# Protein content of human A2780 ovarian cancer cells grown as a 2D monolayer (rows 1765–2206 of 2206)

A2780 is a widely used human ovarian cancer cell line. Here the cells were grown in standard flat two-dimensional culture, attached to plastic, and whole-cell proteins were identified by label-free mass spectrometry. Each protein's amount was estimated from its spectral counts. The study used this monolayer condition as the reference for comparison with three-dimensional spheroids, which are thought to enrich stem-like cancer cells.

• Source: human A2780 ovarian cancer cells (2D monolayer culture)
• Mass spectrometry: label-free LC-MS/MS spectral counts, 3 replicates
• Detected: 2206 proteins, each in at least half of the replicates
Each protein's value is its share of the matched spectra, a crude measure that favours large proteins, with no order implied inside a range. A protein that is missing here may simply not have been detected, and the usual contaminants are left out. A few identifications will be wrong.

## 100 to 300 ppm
ACADVL (Very long-chain specific acyl-CoA dehydrogenase, mitochondrial); C8orf82 (UPF0598 protein C8orf82); CEBPB (CCAAT/enhancer-binding protein beta); DR1 (Protein Dr1); EXOSC3 (Exosome complex component RRP40); GCN1 (Stalled ribosome sensor GCN1); LRRC40 (Leucine-rich repeat-containing protein 40); LYAR (Cell growth-regulating nucleolar protein); LYRM7 (Complex III assembly factor LYRM7); MRPL43 (Large ribosomal subunit protein mL43); NDUFA10 (NADH dehydrogenase [ubiquinone] 1 alpha subcomplex subunit 10, mitochondrial); NDUFA13 (NADH dehydrogenase [ubiquinone] 1 alpha subcomplex subunit 13); NIBAN1 (Protein Niban 1); NSUN5 (28S rRNA (cytosine-C(5))-methyltransferase); PTRH2 (Peptidyl-tRNA hydrolase 2, mitochondrial); RBM28 (RNA-binding protein 28); SCRIB/LRRC1 (Protein scribble homolog); TBCC (Tubulin-specific chaperone C).

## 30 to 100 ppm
AASDHPPT (L-aminoadipate-semialdehyde dehydrogenase-phosphopantetheinyl transferase); ABCF3 (ATP-binding cassette sub-family F member 3); ABHD11 (sn-1-specific diacylglycerol lipase ABHD11); ACBD7 (Acyl-CoA-binding domain-containing protein 7); ACP6 (Lysophosphatidic acid phosphatase type 6); ACTR2 (Actin-related protein 2); ACY1 (Aminoacylase 1); ADA (Adenosine deaminase); ADGRE5 (Adhesion G protein-coupled receptor E5); ADNP (Activity-dependent neuroprotector homeobox protein); AFG3L2 (Mitochondrial inner membrane m-AAA protease component AFG3L2).
AKR7A2/AKR7A3/AKR7L (Aflatoxin B1 aldehyde reductase member 2); ALDH16A1 (Aldehyde dehydrogenase family 16 member A1); ALDH18A1 (Delta-1-pyrroline-5-carboxylate synthase); ALDH5A1 (Succinate-semialdehyde dehydrogenase, mitochondrial); ALG13 (UDP-N-acetylglucosamine transferase subunit ALG13); ALKBH7 (Alpha-ketoglutarate-dependent dioxygenase alkB homolog 7, mitochondrial); AP1G1 (AP-1 complex subunit gamma-1); APEH (Acylamino-acid-releasing enzyme); APOO (MICOS complex subunit MIC26); ARFGAP3 (ADP-ribosylation factor GTPase-activating protein 3); ARK2N (Protein ARK2N).
ARNT (Aryl hydrocarbon receptor nuclear translocator); ARPC1A (Actin-related protein 2/3 complex subunit 1A); AS3MT (Arsenite methyltransferase); ATAD1 (Outer mitochondrial transmembrane helix translocase); ATP5MF (ATP synthase F(0) complex subunit f, mitochondrial); ATP6V1C1 (V-type proton ATPase subunit C 1); ATP6V1D (V-type proton ATPase subunit D); AVEN (Cell death regulator Aven); BLOC1S4 (Biogenesis of lysosome-related organelles complex 1 subunit 4); BLOC1S6 (Biogenesis of lysosome-related organelles complex 1 subunit 6); BPHL (Serine hydrolase BPHL).
BRD2 (Bromodomain-containing protein 2); BRD4 (Bromodomain-containing protein 4); BRK1 (Protein BRICK1); BROX (BRO1 domain-containing protein BROX); BST2 (Bone marrow stromal antigen 2); BYSL (Bystin); BZW1 (eIF5-mimic protein 2); BZW2 (eIF5-mimic protein 1); C1orf52 (UPF0690 protein C1orf52); C2orf49 (Ashwin); C9orf78 (Splicing factor C9orf78).
CAD (Multifunctional protein CAD); CAPG (Macrophage-capping protein); CARD16 (Caspase recruitment domain-containing protein 16); CC2D1A (Coiled-coil and C2 domain-containing protein 1A); CCDC22 (Coiled-coil domain-containing protein 22); CCDC51 (Mitochondrial potassium channel); CCS (Copper chaperone for superoxide dismutase); CDC42EP1 (Cdc42 effector protein 1); CDC42EP5 (Cdc42 effector protein 5); CDC42SE2 (CDC42 small effector protein 2); CENPV (Centromere protein V).
CETN2 (Centrin-2); CFAP298 (Cilia- and flagella-associated protein 298); CFDP1 (Craniofacial development protein 1); CGNL1 (Cingulin-like protein 1); CHCHD1 (Small ribosomal subunit protein mS37); CHLSN (Protein cholesin); CHMP2B (Charged multivesicular body protein 2b); CHMP3 (Charged multivesicular body protein 3); CHMP7 (Charged multivesicular body protein 7); CHRAC1 (Chromatin accessibility complex protein 1); CIAO2B (Cytosolic iron-sulfur assembly component 2B).
CISD2 (CDGSH iron-sulfur domain-containing protein 2); CNOT9 (CCR4-NOT transcription complex subunit 9); CNP (2',3'-cyclic-nucleotide 3'-phosphodiesterase); COMMD3 (COMM domain-containing protein 3); COMMD6 (COMM domain-containing protein 6); COPB2 (Coatomer subunit beta'); COPS3 (COP9 signalosome complex subunit 3); COPS7B (COP9 signalosome subunit 7B); COQ8A (Atypical kinase COQ8A, mitochondrial); CORO1A (Coronin-1A); CRELD2 (Protein disulfide isomerase CRELD2).
CRTC2 (CREB-regulated transcription coactivator 2); CRYZL1 (Crystallin zeta like 1); CSNK2B (Casein kinase II subunit beta); CSTF3 (Cleavage stimulation factor subunit 3); CTBP2 (C-terminal-binding protein 2); CTH (Cystathionine gamma-lyase); CTPS2 (CTP synthase 2); CTSA (Lysosomal protective protein); CUL4A/CUL4B (Cullin-4A); CXXC4 (CXXC-type zinc finger protein 4); CYRIB (CYFIP related Rac1 interactor B).
DCTN1 (Dynactin subunit 1); DCTN4 (Dynactin subunit 4); DCUN1D1 (DCN1-like protein 1); DDA1 (DET1- and DDB1-associated protein 1); DENR (Density-regulated protein); DHFR (Dihydrofolate reductase); DHRS11 (Dehydrogenase/reductase SDR family member 11); DIMT1 (Dimethyladenosine transferase); DLAT (Dihydrolipoyllysine-residue acetyltransferase component of pyruvate dehydrogenase complex, mitochondrial); DNAAF10 (Dynein axonemal assembly factor 10); DNAJB6 (DnaJ homolog subfamily B member 6).
DPCD (Protein DPCD); DTD1 (D-aminoacyl-tRNA deacylase 1); DYNLT1 (Dynein light chain Tctex-type 1); ECHDC1 (Ethylmalonyl-CoA decarboxylase); EDC4 (Enhancer of mRNA-decapping protein 4); EEF1A2 (Elongation factor 1-alpha 2); EIF1AD (Probable RNA-binding protein EIF1AD); EIF3B (Eukaryotic translation initiation factor 3 subunit B); EIF3CL/EIF3C (Eukaryotic translation initiation factor 3 subunit C-like protein); EIF4E1B/EIF4E (Eukaryotic translation initiation factor 4E type 1B); EIF4ENIF1 (Eukaryotic translation initiation factor 4E transporter).
EIF4G2 (Eukaryotic translation initiation factor 4 gamma 2); EIF5B (Eukaryotic translation initiation factor 5B); ELOA (Elongin-A); EMG1 (Ribosomal RNA small subunit methyltransferase NEP1); ENDOG (Endonuclease G, mitochondrial); EPB41 (Protein 4.1); EPS15 (Epidermal growth factor receptor substrate 15); ERLIN2 (Erlin-2); EXOSC2 (Exosome complex component RRP4); FABP3 (Fatty acid-binding protein, heart); FAHD2B/FAHD2A (Oxaloacetate tautomerase FAHD2B, mitochondrial).
FBLIM1 (Filamin-binding LIM protein 1); FBXO2 (F-box only protein 2); FHL2 (Four and a half LIM domains protein 2); FNTA (Protein farnesyltransferase/geranylgeranyltransferase type-1 subunit alpha); FUT11 (GDP-fucose protein O-fucosyltransferase 4); GAR1 (H/ACA ribonucleoprotein complex subunit 1); GCDH (Glutaryl-CoA dehydrogenase, mitochondrial); GCLM (Glutamate--cysteine ligase regulatory subunit); GDF15 (Growth/differentiation factor 15); GFER (FAD-linked sulfhydryl oxidase ALR); GFM2 (Ribosome-releasing factor 2, mitochondrial).
GID8 (Glucose-induced degradation protein 8 homolog); GIT1 (ARF GTPase-activating protein GIT1); GJA1 (Gap junction alpha-1 protein); GPALPP1 (GPALPP motifs-containing protein 1); GRPEL2 (GrpE protein homolog 2, mitochondrial); GRSF1 (G-rich sequence factor 1); GSTM1/GSTM5 (Glutathione S-transferase Mu 1); GSTM2 (Glutathione S-transferase Mu 2); GTF2A1 (Transcription initiation factor IIA subunit 1); GTPBP1 (GTP-binding protein 1); H2AC4/H2AC25/H2AC6 (Histone H2A type 1-B/E).
HABP4 (Intracellular hyaluronan-binding protein 4); HAUS8 (HAUS augmin-like complex subunit 8); HEBP2 (Heme-binding protein 2); HEXB (Beta-hexosaminidase subunit beta); HIGD2A (HIG1 domain family member 2A, mitochondrial); HMCES (Abasic site processing protein HMCES); HMG20A (High mobility group protein 20A); HOOK3 (Protein Hook homolog 3); HPF1 (Putative histone PARylation factor 1-like); HSBP1 (Heat shock factor-binding protein 1); HSF1 (Heat shock factor protein 1).
ICAM5 (Intercellular adhesion molecule 5); IDE (Insulin-degrading enzyme); IFT43 (Intraflagellar transport protein 43 homolog); IGFBP2 (Insulin-like growth factor-binding protein 2); IKBKG (NF-kappa-B essential modulator); INIP (SOSS complex subunit C); IPO9 (Importin-9); IRF2BP1 (Interferon regulatory factor 2-binding protein 1); IRF3 (Interferon regulatory factor 3); ISY1 (Pre-mRNA-splicing factor ISY1 homolog); ITGA1 (Integrin alpha-1).
JUND (Transcription factor JunD); KGD4 (Alpha-ketoglutarate dehydrogenase component 4); KPNA5/KPNA6 (Importin subunit alpha-6); LARP1B/LARP1 (La-related protein 1B); LARP7 (La-related protein 7); LARS2 (Leucine--tRNA ligase, mitochondrial); LCK/FYN/YES1/… (Tyrosine-protein kinase Lck); LRCH3 (DISP complex protein LRCH3); LRRC57 (Leucine-rich repeat-containing protein 57); LRSAM1 (E3 ubiquitin-protein ligase LRSAM1); LSM14A (Protein LSM14 homolog A).
LUC7L3 (Luc7-like protein 3); MAGOHB (Protein mago nashi homolog 2); MAP1A (Microtubule-associated protein 1A); MAP7D2 (MAP7 domain-containing protein 2); MBD2 (Methyl-CpG-binding domain protein 2); MCAT (Malonyl-CoA-acyl carrier protein transacylase, mitochondrial); MCFD2 (Multiple coagulation factor deficiency protein 2); MEAF6 (Chromatin modification-related protein MEAF6); MED15 (Mediator of RNA polymerase II transcription subunit 15); MED22 (Mediator of RNA polymerase II transcription subunit 22); MED9 (Mediator of RNA polymerase II transcription subunit 9).
MLEC (Malectin); MLF2 (Myeloid leukemia factor 2); MNAT1 (CDK-activating kinase assembly factor MAT1); MOB1B/MOB1A (MOB kinase activator 1B); MOV10 (Helicase MOV-10); MPP2 (MAGUK p55 scaffold protein 2); MRE11 (Double-strand break repair protein MRE11); MRFAP1 (MORF4 family-associated protein 1); MRI1 (Methylthioribose-1-phosphate isomerase); MRPL16 (Large ribosomal subunit protein uL16m); MRPL18 (Large ribosomal subunit protein uL18m).
MRPL19 (Large ribosomal subunit protein bL19m); MRPL21 (Large ribosomal subunit protein bL21m); MRPL32 (Large ribosomal subunit protein bL32m); MRPL38 (Large ribosomal subunit protein mL38); MRPL47 (Large ribosomal subunit protein uL29m); MRPL48 (Large ribosomal subunit protein mL48); MRPL53 (Large ribosomal subunit protein mL53); MRPL54 (Large ribosomal subunit protein mL54); MRPL55 (Large ribosomal subunit protein mL55); MRPS10 (Small ribosomal subunit protein uS10m); MRPS11 (Small ribosomal subunit protein uS11m).
MRPS18A (Large ribosomal subunit protein mL66); MRPS21 (Small ribosomal subunit protein bS21m); MRPS26 (Small ribosomal subunit protein mS26); MRPS27 (Small ribosomal subunit protein mS27); MRPS33 (Small ribosomal subunit protein mS33); MRPS9 (Small ribosomal subunit protein uS9m); MSH6 (DNA mismatch repair protein Msh6); MSTO1 (Protein misato homolog 1); MTHFS (5-formyltetrahydrofolate cyclo-ligase); MVD (Diphosphomevalonate decarboxylase); MYEF2 (Myelin expression factor 2).
MYL6B (Myosin light chain 6B); MZT1 (Mitotic-spindle organizing protein 1); NAA16/NAA15 (N-alpha-acetyltransferase 16, NatA auxiliary subunit); NABP2 (SOSS complex subunit B1); NAPG (Gamma-soluble NSF attachment protein); NCK2 (NCK adaptor protein 2); NCOR1 (Nuclear receptor corepressor 1); NDEL1 (Nuclear distribution protein nudE-like 1); NDUFA6 (NADH dehydrogenase [ubiquinone] 1 alpha subcomplex subunit 6); NDUFAB1 (Acyl carrier protein, mitochondrial); NDUFAF4 (NADH dehydrogenase [ubiquinone] 1 alpha subcomplex assembly factor 4).
NDUFS2 (NADH dehydrogenase [ubiquinone] iron-sulfur protein 2, mitochondrial); NDUFS4 (NADH dehydrogenase [ubiquinone] iron-sulfur protein 4, mitochondrial); NEBL (Nebulette); NECAP2 (Adaptin ear-binding coat-associated protein 2); NEXN (Nexilin); NFATC2IP (NFATC2-interacting protein); NFKB1 (Nuclear factor NF-kappa-B p105 subunit); NFU1 (NFU1 iron-sulfur cluster scaffold homolog, mitochondrial); NHLRC2 (NHL repeat-containing protein 2); NLN (Neurolysin, mitochondrial); NMT1 (Glycylpeptide N-tetradecanoyltransferase 1).
NOP10 (H/ACA ribonucleoprotein complex subunit 3); NOP58 (Nucleolar protein 58); NSF (Vesicle-fusing ATPase); NT5C2 (Cytosolic purine 5'-nucleotidase); NUP93 (Nuclear pore complex protein Nup93); NXF1 (Nuclear RNA export factor 1); OAT (Ornithine aminotransferase, mitochondrial); OGDH (2-oxoglutarate dehydrogenase complex component E1); OPA1 (Dynamin-like 120 kDa protein, mitochondrial); OS9 (Protein OS-9); OSBP (Oxysterol-binding protein 1).
PALS2 (Protein PALS2); PAX5/PAX2 (Paired box protein Pax-5); PCCB (Propionyl-CoA carboxylase beta chain, mitochondrial); PDCD10 (Programmed cell death 10); PDE12 (2',5'-phosphodiesterase 12); PDIA5 (Protein disulfide-isomerase A5); PDXP (Chronophin); PDZD11 (PDZ domain-containing protein 11); PECR (Peroxisomal trans-2-enoyl-CoA reductase); PFKL (ATP-dependent 6-phosphofructokinase, liver type); PGAM5 (Serine/threonine-protein phosphatase PGAM5, mitochondrial).
PIN4 (Peptidyl-prolyl cis-trans isomerase NIMA-interacting 4); PITPNB (Phosphatidylinositol transfer protein beta isoform); PLBD2 (Putative phospholipase B-like 2); PM20D2 (Xaa-Arg dipeptidase); POLD2 (DNA polymerase delta subunit 2); POLR1D (DNA-directed RNA polymerases I and III subunit RPAC2); POLR2G (DNA-directed RNA polymerase II subunit RPB7); POLR2J3 (RNA polymerase II subunit J3); POLR2K (DNA-directed RNA polymerases I, II, and III subunit RPABC4); POLR3D (DNA-directed RNA polymerase III subunit RPC4); POLR3K (DNA-directed RNA polymerase III subunit RPC10).
POP7 (Ribonuclease P protein subunit p20); POR (NADPH--cytochrome P450 reductase); POSTN (Periostin); PPIG (Peptidyl-prolyl cis-trans isomerase G); PPM1F (Protein phosphatase 1F); PPM1G (Protein phosphatase 1G); PPP1R2/PPP1R2B (Protein phosphatase inhibitor 2); PPP6C (Serine/threonine-protein phosphatase 6 catalytic subunit); PREP (Prolyl endopeptidase); PRMT5 (Protein arginine N-methyltransferase 5); PSMB10 (Proteasome subunit beta type-10).
PSMD10 (26S proteasome non-ATPase regulatory subunit 10); PSMF1 (Proteasome inhibitor PI31 subunit); PSMG3 (Proteasome assembly chaperone 3); PSMG4 (Proteasome assembly chaperone 4); PTER (N-acetyltaurine hydrolase); PUM2 (Pumilio homolog 2); PYCR3 (Pyrroline-5-carboxylate reductase 3); PYGO2 (Pygopus homolog 2); QDPR (Dihydropteridine reductase); QTRT1 (Queuine tRNA-ribosyltransferase catalytic subunit 1); R3HDM1 (R3H domain-containing protein 1).
RAB1A (Ras-related protein Rab-1A); RABL3 (Rab-like protein 3); RABL6 (Rab-like protein 6); RAD21 (Double-strand-break repair protein rad21 homolog); RANBP10 (Ran-binding protein 10); RANBP9 (Ran-binding protein 9); RBM15 (RNA-binding protein 15); RBM25 (RNA-binding protein 25); RBM34 (RNA-binding protein 34); RBM4B (RNA-binding protein 4B); RBM7 (RNA-binding protein 7).
RBMS3 (RNA-binding motif, single-stranded-interacting protein 3); RCOR2 (REST corepressor 2); RFX5 (DNA-binding protein RFX5); RGS1 (Regulator of G-protein signaling 1); RNF113A (E3 ubiquitin-protein ligase RNF113A); RNF114 (E3 ubiquitin-protein ligase RNF114); RNF126 (E3 ubiquitin-protein ligase RNF126); RNF2 (E3 ubiquitin-protein ligase RING2); ROMO1 (Reactive oxygen species modulator 1); RPL36A/RPL36AL (Large ribosomal subunit protein eL42); RSL1D1 (Ribosomal L1 domain-containing protein 1).
RTN4IP1 (NAD(P)H oxidoreductase RTN4IP1, mitochondrial); SAMD1 (Sterile alpha motif domain-containing protein 1); SAMM50 (Sorting and assembly machinery component 50 homolog); SAP30BP (SAP30-binding protein); SCAF4 (SR-related and CTD-associated factor 4); SCCPDH (Saccharopine dehydrogenase-like oxidoreductase); SDF4 (45 kDa calcium-binding protein); SEC11A (Signal peptidase complex catalytic subunit SEC11A); SEC22B (Vesicle-trafficking protein SEC22b); SEC24C (Protein transport protein Sec24C); SELENOH (Selenoprotein H).
SEPTIN6 (Septin-6); SETD7 (Histone-lysine N-methyltransferase SETD7); SH3BGR (SH3 domain-binding glutamic acid-rich protein); SIRT5 (NAD-dependent protein deacylase sirtuin-5, mitochondrial); SKA3 (Spindle and kinetochore-associated protein 3); SLC25A22 (Solute carrier family 25 member 22); SLC25A24 (Mitochondrial adenyl nucleotide antiporter SLC25A24); SLC7A6OS (Probable RNA polymerase II nuclear localization protein SLC7A6OS); SLTM (SAFB like transcription modulator); SLX9 (Ribosome biogenesis protein SLX9 homolog); SMAP1 (Stromal membrane-associated protein 1).
SMAP2 (Stromal membrane-associated protein 2); SMC2 (Structural maintenance of chromosomes protein 2); SMC4 (Structural maintenance of chromosomes protein 4); SNRPB2 (U2 small nuclear ribonucleoprotein B''); SNX16 (Sorting nexin-16); SOSTDC1 (Sclerostin domain-containing protein 1); SPC24 (Kinetochore protein Spc24); SPC25 (Kinetochore protein Spc25); SPIN3/SPIN1 (Spindlin-3); SQSTM1 (Sequestosome-1); SRGAP2/SRGAP2C (SLIT-ROBO Rho GTPase-activating protein 2).
SRPRB (Signal recognition particle receptor subunit beta); SRSF4 (Serine/arginine-rich splicing factor 4); SRXN1 (Sulfiredoxin-1); SSR4 (Translocon-associated protein subunit delta); STRN3 (Striatin-3); STUB1 (E3 ubiquitin-protein ligase CHIP); STX6 (Syntaxin-6); SUCLA2 (Succinate-CoA ligase ADP-forming subunit beta); SUMF1 (Formylglycine-generating enzyme); SUMO1P1/SUMO1 (Small ubiquitin-related modifier 5); SURF4 (Surfeit locus protein 4).
SWAP70 (Switch-associated protein 70); SYF2 (Pre-mRNA-splicing factor SYF2); SYNE1 (Nesprin-1); SYNM (Synemin); TAB2 (TGF-beta-activated kinase 1 and MAP3K7-binding protein 2); TACC3 (Transforming acidic coiled-coil-containing protein 3); TBCEL (Tubulin-specific chaperone cofactor E-like protein); TBL2 (Transducin beta-like protein 2); TCF12 (Transcription factor 12); TFAP4 (Transcription factor AP-4); TFB1M (Dimethyladenosine transferase 1, mitochondrial).
TFCP2 (Alpha-globin transcription factor CP2); TGOLN2 (Trans-Golgi network integral membrane protein 2); THOC7 (THO complex subunit 7); TIMM10 (Mitochondrial import inner membrane translocase subunit Tim10); TIMM10B (Mitochondrial import inner membrane translocase subunit Tim10 B); TIMM8B (Mitochondrial import inner membrane translocase subunit Tim8 B); TIPRL (TIP41-like protein); TMA16 (Translation machinery-associated protein 16); TMA7 (Translation machinery-associated protein 7); TMF1 (TATA element modulatory factor); TMX1 (Thioredoxin-related transmembrane protein 1).
TOP1 (DNA topoisomerase 1); TPP2 (Tripeptidyl-peptidase 2); TRIAP1 (TP53-regulated inhibitor of apoptosis 1); TRIP10 (Cdc42-interacting protein 4); TRMT6 (tRNA (adenine(58)-N(1))-methyltransferase non-catalytic subunit TRM6); TRNT1 (tRNA nucleotidyl transferase 1); TSG101 (Tumor susceptibility gene 101 protein); TSSC4 (U5 small nuclear ribonucleoprotein TSSC4); TTC9C (Tetratricopeptide repeat protein 9C); TTLL12 (Tubulin--tyrosine ligase-like protein 12); TTN (Titin).
TWSG1 (Twisted gastrulation protein homolog 1); UBE2C (Ubiquitin-conjugating enzyme E2 C); UBE2D1/UBE2D4 (Ubiquitin-conjugating enzyme E2 D1); UBE2Z (Ubiquitin-conjugating enzyme E2 Z); UBL5 (Ubiquitin-like protein 5); UBXN2A (UBX domain-containing protein 2A); UBXN6 (UBX domain-containing protein 6); UNCX/DRGX/PHOX2A/… (Homeobox protein unc-4 homolog); URI1 (Unconventional prefoldin RPB5 interactor 1); VAMP2 (Vesicle-associated membrane protein 2); VAPB (Vesicle-associated membrane protein-associated protein B/C).
VAT1 (Synaptic vesicle membrane protein VAT-1 homolog); VHL (von Hippel-Lindau disease tumor suppressor); VPS29 (Vacuolar protein sorting-associated protein 29); VPS37B (Vacuolar protein sorting-associated protein 37B); VPS37C (Vacuolar protein sorting-associated protein 37C); WAC (WW domain-containing adapter protein with coiled-coil); WASF3 (Actin-binding protein WASF3); WASL (Actin nucleation-promoting factor WASL); WBP2 (WW domain-binding protein 2); WDR12 (Ribosome biogenesis protein WDR12); WIPF2 (WAS/WASL-interacting protein family member 2).
ZEB1 (Zinc finger E-box-binding homeobox 1); ZMYM3 (Zinc finger MYM-type protein 3); ZNF143 (Zinc finger protein 143); ZNF787 (Zinc finger protein 787); ZNRD2 (Protein ZNRD2); ZWINT (Outer kinetochore KNL1 complex subunit ZWINT).